**FPK1 (Flippase kinase 1) in Saccharomyces cerevisiae**

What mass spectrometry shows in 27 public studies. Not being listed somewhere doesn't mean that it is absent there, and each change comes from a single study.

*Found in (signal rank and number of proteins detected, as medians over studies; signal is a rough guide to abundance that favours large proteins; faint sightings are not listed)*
  cultured cells | rank 2200 of 3800 (21 studies, middle half 1800 to 2500)

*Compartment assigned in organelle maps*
  cytosol | yeast cells

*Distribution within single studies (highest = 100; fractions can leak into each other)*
  fractions of cultured cells: ER membranes, Rtn1 immunoisolation 100, carbonate-washed membranes 73, crude membranes 61, whole 36

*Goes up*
  wild-type Saccharomyces cerevisiae cells grown in SCD medium | tunicamycin (4 h) vs untreated | 2.2x (n=4)
  Saccharomyces cerevisiae chemostat cultures at dilution rate 0.2 per hour | nitrogen limitation (C/N 30) vs carbon limitation | 1.4x (n=2)
  Saccharomyces cerevisiae chemostat cultures at dilution rate 0.2 per hour | nitrogen limitation (C/N 50) vs carbon limitation | 1.7x (n=2)
  Saccharomyces cerevisiae chemostat cultures at dilution rate 0.2 per hour | nitrogen limitation (C/N 115) vs carbon limitation | 2.3x (n=2)

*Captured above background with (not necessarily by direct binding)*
  anti-HA pull-downs from Saccharomyces cerevisiae cell lysates | HA-PUB1 WT pull-down vs background control pull-down | 4.4x (n=5)

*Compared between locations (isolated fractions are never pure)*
  Saccharomyces cerevisiae cells expressing Rtn1 bait grown in SCD complete medium | Rtn1-isolated ER membranes vs whole cell lysate | 1.9x higher (n=3)

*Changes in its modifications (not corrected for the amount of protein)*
  S109 phosphorylation (P53739): Saccharomyces cerevisiae BY4741 cells | starvation vs exponential growth | 7.5x higher (n=2)
  S112 phosphorylation (P53739): Saccharomyces cerevisiae BY4741 cells | starvation vs exponential growth | 7.3x higher (n=2)
  S137 phosphorylation (P53739): Saccharomyces cerevisiae cells grown in synthetic dextrose complete medium | rapamycin for 1 h vs untreated, in npr1 deletion cells | 1.8x lower (n=3)
  S140 phosphorylation (P53739): Saccharomyces cerevisiae BY4741 cells | starvation vs exponential growth | 3.8x lower (n=2)
  S144 phosphorylation (P53739): Saccharomyces cerevisiae wild-type cells grown in synthetic dextrose complete medium | nitrogen starvation vs exponential growth, wild type | 1.7x higher (n=6)
  S144 phosphorylation (P53739): Saccharomyces cerevisiae BY4741 cells | starvation vs exponential growth | 8.3x lower (n=2)
  S175 phosphorylation (P53739): Saccharomyces cerevisiae BY4741 cells | starvation vs exponential growth | 2.8x lower (n=2)
  S200 phosphorylation (P53739): Saccharomyces cerevisiae BY4741 cells | starvation vs exponential growth | 2.3x lower (n=2)
  S331 phosphorylation (P53739): Saccharomyces cerevisiae wild-type cells grown in synthetic dextrose complete medium | nitrogen starvation vs exponential growth, wild type | 2.1x lower (n=6)
  S339 phosphorylation (P53739): Saccharomyces cerevisiae cells grown in SD medium | 8 days of starvation vs exponential growth, both untreated | 3.2x lower (n=3)
  S339 phosphorylation (P53739): Saccharomyces cerevisiae wild-type cells grown in synthetic dextrose complete medium | nitrogen starvation vs exponential growth, wild type | 1.8x lower (n=6)
  S339 phosphorylation (P53739): Saccharomyces cerevisiae BY4741 cells | starvation vs exponential growth | 3.2x lower (n=2)
  S35 phosphorylation (P53739): Saccharomyces cerevisiae wild-type cells grown in synthetic dextrose complete medium | nitrogen starvation vs exponential growth, wild type | 1.8x higher (n=6)
  S35 phosphorylation (P53739): Saccharomyces cerevisiae BY4741 cells | starvation vs exponential growth | 1.8x higher (n=2)
  S414 phosphorylation (P53739): Saccharomyces cerevisiae cells grown in SD medium | PKA inhibitor vs untreated, in exponential growth | 3.2x lower (n=3)
  S414 phosphorylation (P53739): Saccharomyces cerevisiae cells grown in SD medium | 8 days of starvation vs exponential growth, both untreated | 2.1x lower (n=3)
  S414 phosphorylation (P53739): Saccharomyces cerevisiae cells grown in SD medium | heat shock vs exponential growth, both untreated | 2.1x lower (n=3)
  S414 phosphorylation (P53739): Saccharomyces cerevisiae wild-type cells grown in synthetic dextrose complete medium | nitrogen starvation vs exponential growth, wild type | 1.5x lower (n=6)
  S414 phosphorylation (P53739): Saccharomyces cerevisiae BY4741 cells | starvation vs exponential growth | 2x higher (n=2)
  S426 phosphorylation (P53739): Saccharomyces cerevisiae cells grown in SD medium | 8 days of starvation vs exponential growth, both untreated | quantified only in exponential untreated (n=3)
  S426 phosphorylation (P53739): Saccharomyces cerevisiae cells grown in SD medium | heat shock vs exponential growth, both untreated | 2x lower (n=3)
  S426 phosphorylation (P53739): Saccharomyces cerevisiae BY4741 cells | starvation vs exponential growth | 11x lower (n=2)
  S429 phosphorylation (P53739): Saccharomyces cerevisiae wild-type cells grown in synthetic dextrose complete medium | nitrogen starvation vs exponential growth, wild type | 1.7x higher (n=6)
  S462 phosphorylation (P53739): Saccharomyces cerevisiae cells grown in synthetic dextrose complete medium | rapamycin for 1 h vs untreated, in npr1 deletion cells | 1.6x lower (n=3)
  S462 phosphorylation (P53739): Saccharomyces cerevisiae wild-type cells grown in synthetic dextrose complete medium | nitrogen starvation vs exponential growth, wild type | 1.8x lower (n=6)
  S481 phosphorylation (P53739): Saccharomyces cerevisiae wild-type cells grown in synthetic dextrose complete medium | nitrogen starvation vs exponential growth, wild type | 1.9x higher (n=6)
  S879 phosphorylation (P53739): Saccharomyces cerevisiae cells grown in synthetic dextrose complete medium | rapamycin for 1 h vs untreated, in npr1 deletion cells | 1.9x higher (n=3)
  S882 phosphorylation (P53739): Saccharomyces cerevisiae BY4741 cells | starvation vs exponential growth | 2.7x higher (n=2)
  S99 phosphorylation (P53739): Saccharomyces cerevisiae wild-type cells grown in synthetic dextrose complete medium | nitrogen starvation vs exponential growth, wild type | 1.5x higher (n=6)
  T146 phosphorylation (P53739): Saccharomyces cerevisiae wild-type cells grown in synthetic dextrose complete medium | nitrogen starvation vs exponential growth, wild type | 1.8x higher (n=6)
  T155 phosphorylation (P53739): Saccharomyces cerevisiae wild-type cells grown in synthetic dextrose complete medium | nitrogen starvation vs exponential growth, wild type | 2.7x lower (n=6)
  T155 phosphorylation (P53739): Saccharomyces cerevisiae BY4741 cells | starvation vs exponential growth | 4.6x lower (n=2)
  T388 phosphorylation (P53739): Saccharomyces cerevisiae wild-type cells grown in synthetic dextrose complete medium | nitrogen starvation vs exponential growth, wild type | 1.8x higher (n=6)